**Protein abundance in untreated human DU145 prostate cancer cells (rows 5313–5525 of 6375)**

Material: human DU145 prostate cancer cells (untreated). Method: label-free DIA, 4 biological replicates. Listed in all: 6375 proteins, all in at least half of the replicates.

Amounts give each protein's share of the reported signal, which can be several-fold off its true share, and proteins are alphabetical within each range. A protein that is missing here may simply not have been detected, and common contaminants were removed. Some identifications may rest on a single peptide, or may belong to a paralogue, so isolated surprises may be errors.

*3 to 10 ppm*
gene,description
ABCB10,"ATP-binding cassette sub-family B member 10, mitochondrial"
ABL2,Tyrosine-protein kinase ABL2
ADSS1,Adenylosuccinate synthetase isozyme 1
AFTPH,Aftiphilin
AJUBA,LIM domain-containing protein ajuba
ALAS1,"5-aminolevulinate synthase, non-specific, mitochondrial"
ANKLE2,Ankyrin repeat and LEM domain-containing protein 2
ANKRD49,Ankyrin repeat domain-containing protein 49
ARHGAP12,Rho GTPase-activating protein 12
ARHGEF6,Rho guanine nucleotide exchange factor 6
ARNT,Aryl hydrocarbon receptor nuclear translocator
ARRDC1,Arrestin domain-containing protein 1
ATG13,Autophagy-related protein 13
ATR,Serine/threonine-protein kinase ATR
AUH,"Methylglutaconyl-CoA hydratase, mitochondrial"
B3GLCT,"Beta-1,3-glucosyltransferase"
BCL3,B-cell lymphoma 3 protein
BCL9,B-cell CLL/lymphoma 9 protein
BDH2,Dehydrogenase/reductase SDR family member 6
BET1L,BET1-like protein
BIRC2,Baculoviral IAP repeat-containing protein 2
BIRC5,Baculoviral IAP repeat-containing protein 5
BLTP3A,Bridge-like lipid transfer protein family member 3A
BMP2K,BMP-2-inducible protein kinase
BORCS6,BLOC-1-related complex subunit 6
BRMS1,Breast cancer metastasis-suppressor 1
BRWD1,Bromodomain and WD repeat-containing protein 1
BTBD2,BTB/POZ domain-containing protein 2
C1GALT1,Glycoprotein-N-acetylgalactosamine 3-beta-galactosyltransferase 1
C2orf49,Ashwin
CBLC,E3 ubiquitin-protein ligase CBL-C
CCDC102A,Coiled-coil domain-containing protein 102A
CCDC126,Coiled-coil domain-containing protein 126
CCDC186,Coiled-coil domain-containing protein 186
CCNB2,G2/mitotic-specific cyclin-B2
CDC37L1,Hsp90 co-chaperone Cdc37-like 1
CDC42BPA,Serine/threonine-protein kinase MRCK alpha
CDC42BPG,Serine/threonine-protein kinase MRCK gamma
CDK2AP1,Cyclin-dependent kinase 2-associated protein 1
CDKN2AIP,CDKN2A-interacting protein
CEP76,Centrosomal protein of 76 kDa
CERS6,Ceramide synthase 6
CHTF8,Chromosome transmission fidelity protein 8 homolog
CIB1,Calcium and integrin-binding protein 1
CLK2,Dual specificity protein kinase CLK2
CNPY3,Protein canopy homolog 3
COG3,Conserved oligomeric Golgi complex subunit 3
COG8,Conserved oligomeric Golgi complex subunit 8
CRCP,DNA-directed RNA polymerase III subunit RPC9
CRTC2,CREB-regulated transcription coactivator 2
CT83,Kita-kyushu lung cancer antigen 1
CTDSPL2,CTD small phosphatase-like protein 2
CTNNBIP1,Beta-catenin-interacting protein 1
CTU1,Cytoplasmic tRNA 2-thiolation protein 1
CUEDC2,CUE domain-containing protein 2
CYB5R4,Cytochrome b5 reductase 4
DCTN6,Dynactin subunit 6
DIPK2A,Divergent protein kinase domain 2A
DMKN,Dermokine
DONSON,Protein downstream neighbor of Son
DTX2,Probable E3 ubiquitin-protein ligase DTX2
EEF1AKMT2,EEF1A lysine methyltransferase 2
EFEMP1,EGF-containing fibulin-like extracellular matrix protein 1
ELP4,Elongator complex protein 4
EMC9,ER membrane protein complex subunit 9
ENTR1,Endosome-associated-trafficking regulator 1
EPG5,Ectopic P granules protein 5 homolog
FASTKD5,"FAST kinase domain-containing protein 5, mitochondrial"
FBXO4,F-box only protein 4
FERMT1,Fermitin family homolog 1
FKRP,Ribitol 5-phosphate transferase FKRP
FOXRED1,FAD-dependent oxidoreductase domain-containing protein 1
FRG1,Protein FRG1
GALNT3,Polypeptide N-acetylgalactosaminyltransferase 3
GCSH,"Glycine cleavage system H protein, mitochondrial"
GFER,FAD-linked sulfhydryl oxidase ALR
GKN2,Gastrokine-2
GLCE,D-glucuronyl C5-epimerase
GLIPR2,Golgi-associated plant pathogenesis-related protein 1
GXYLT1,Glucoside xylosyltransferase 1
HAUS3,HAUS augmin-like complex subunit 3
HIRIP3,HIRA-interacting protein 3
HPF1,Histone PARylation factor 1
HSPA12A,Heat shock 70 kDa protein 12A
IBTK,Inhibitor of Bruton tyrosine kinase
IFIT1,Antiviral innate immune response effector IFIT1
IGSF8,Immunoglobulin superfamily member 8
IL27RA,Interleukin-27 receptor subunit alpha
INTS2,Integrator complex subunit 2
INTS4,Integrator complex subunit 4
ITGB3,Integrin beta-3
KATNAL1,Katanin p60 ATPase-containing subunit A-like 1
KATNB1,Katanin p80 WD40 repeat-containing subunit B1
KCTD5,BTB/POZ domain-containing protein KCTD5
KIF3A,Kinesin-like protein KIF3A
KIN,DNA/RNA-binding protein KIN17
KLC4,Kinesin light chain 4
KLHDC4,Kelch domain-containing protein 4
KLHL9,Kelch-like protein 9
LAMA1,Laminin subunit alpha-1
LAMA3,Laminin subunit alpha-3
LIMD1,LIM domain-containing protein 1
LMO1/LMO3,Rhombotin-1
MALSU1,Mitochondrial assembly of ribosomal large subunit protein 1
MAN2B1,Lysosomal alpha-mannosidase
MANBAL,Protein MANBAL
MAU2,MAU2 chromatid cohesion factor homolog
MCAT,"Malonyl-CoA-acyl carrier protein transacylase, mitochondrial"
MCTP2,Multiple C2 and transmembrane domain-containing protein 2
MED21,Mediator of RNA polymerase II transcription subunit 21
MID1,E3 ubiquitin-protein ligase Midline-1
MINK1,Misshapen-like kinase 1
MLYCD,"Malonyl-CoA decarboxylase, mitochondrial"
MOB2,MOB kinase activator 2
MPC2,Mitochondrial pyruvate carrier 2
MPP7,MAGUK p55 subfamily member 7
MRPL35,Large ribosomal subunit protein bL35m
MSANTD2,Myb/SANT-like DNA-binding domain-containing protein 2
NAXD,ATP-dependent (S)-NAD(P)H-hydrate dehydratase
NBEA,Neurobeachin
NDOR1,NADPH-dependent diflavin oxidoreductase 1
NFKBIB,NF-kappa-B inhibitor beta
NFYA,Nuclear transcription factor Y subunit alpha
NLRX1,NLR family member X1
NSMAF,Protein FAN
NTN4,Netrin-4
NUP42,Nucleoporin NUP42
PHKA2,"Phosphorylase b kinase regulatory subunit alpha, liver isoform"
PICK1,PRKCA-binding protein
PKIG,cAMP-dependent protein kinase inhibitor gamma
PLEKHA5,Pleckstrin homology domain-containing family A member 5
PLPP6,Polyisoprenoid diphosphate/phosphate phosphohydrolase PLPP6
POLD4,DNA polymerase delta subunit 4
POLE,DNA polymerase epsilon catalytic subunit A
POLG,DNA polymerase subunit gamma-1
POSTN,Periostin
PPP1R11,E3 ubiquitin-protein ligase PPP1R11
PRKAB2,5'-AMP-activated protein kinase subunit beta-2
PRPF39,Pre-mRNA-processing factor 39
PSMB10,Proteasome subunit beta type-10
RAB29,Ras-related protein Rab-7L1
RAF1,RAF proto-oncogene serine/threonine-protein kinase
RASSF7,Ras association domain-containing protein 7
RBMX2,"RNA-binding motif protein, X-linked 2"
RGPD5,RANBP2-like and GRIP domain-containing protein 5/6
RIMOC1,RAB7A-interacting MON1-CCZ1 complex subunit 1
RMC1,Regulator of MON1-CCZ1 complex
RNASEH1,Ribonuclease H1
RNPC3,RNA-binding region-containing protein 3
RWDD2B,RWD domain-containing protein 2B
S100A9,Protein S100-A9
SBF1,Myotubularin-related protein 5
SEC11C,Signal peptidase complex catalytic subunit SEC11C
SFRP1,Secreted frizzled-related protein 1
SFXN2,Sideroflexin-2
SFXN4,Sideroflexin-4
SGMS1,Phosphatidylcholine:ceramide cholinephosphotransferase 1
SH3BP1,SH3 domain-binding protein 1
SIKE1,Suppressor of IKBKE 1
SIPA1L1,Signal-induced proliferation-associated 1-like protein 1
SKA1,SKA complex subunit 1
SLC1A4,Neutral amino acid transporter A
SLC26A2,Sulfate transporter
SLC39A7,Zinc transporter SLC39A7
SLFN5,Schlafen family member 5
SMAP,Small acidic protein
SMARCA1,SWI/SNF-related matrix-associated actin-dependent regulator of chromatin subfamily A member 1
SNX18,Sorting nexin-18
SORT1,Sortilin
SOX9,Transcription factor SOX-9
SPC25,Kinetochore protein Spc25
SPEN,Msx2-interacting protein
SPG7,Mitochondrial inner membrane m-AAA protease component paraplegin
SPNS1,Protein spinster homolog 1
STARD13,StAR-related lipid transfer protein 13
STX3,Syntaxin-3
SYNE3,Nesprin-3
TAF3,Transcription initiation factor TFIID subunit 3
TBC1D10B,TBC1 domain family member 10B
TCIRG1,V-type proton ATPase 116 kDa subunit a 3
THAP11,THAP domain-containing protein 11
THUMPD1,THUMP domain-containing protein 1
TIMMDC1,"Complex I assembly factor TIMMDC1, mitochondrial"
TLCD4,TLC domain-containing protein 4
TMA7,Translation machinery-associated protein 7
TMCC3,Transmembrane and coiled-coil domain protein 3
TMEM184B,Transmembrane protein 184B
TNFAIP8,Tumor necrosis factor alpha-induced protein 8
TNIK,TRAF2 and NCK-interacting protein kinase
TNRC6A,Trinucleotide repeat-containing gene 6A protein
TPST1,Protein-tyrosine sulfotransferase 1
TRABD,TraB domain-containing protein
TRAPPC10,Trafficking protein particle complex subunit 10
TRIP4,Activating signal cointegrator 1
TRMT61B,"tRNA (adenine(58)-N(1))-methyltransferase, mitochondrial"
TSC22D2,TSC22 domain family protein 2
TSR2,Pre-rRNA-processing protein TSR2 homolog
TYW5,tRNA wybutosine-synthesizing protein 5
UBE2J1,Ubiquitin-conjugating enzyme E2 J1
UBE3B,Ubiquitin-protein ligase E3B
UFSP2,Ufm1-specific protease 2
UGT8,2-hydroxyacylsphingosine 1-beta-galactosyltransferase
VMA22,Vacuolar ATPase assembly protein VMA22
VPS8,Vacuolar protein sorting-associated protein 8 homolog
WDR13,WD repeat-containing protein 13
ZBTB8OS,Protein archease
ZFC3H1,Zinc finger C3H1 domain-containing protein
ZMYM3,Zinc finger MYM-type protein 3
ZNF280C,Zinc finger protein 280C
ZNF511,Zinc finger protein 511
ZNF593,Zinc finger protein 593
ZNF609,Zinc finger protein 609
ZNHIT6,Box C/D snoRNA protein 1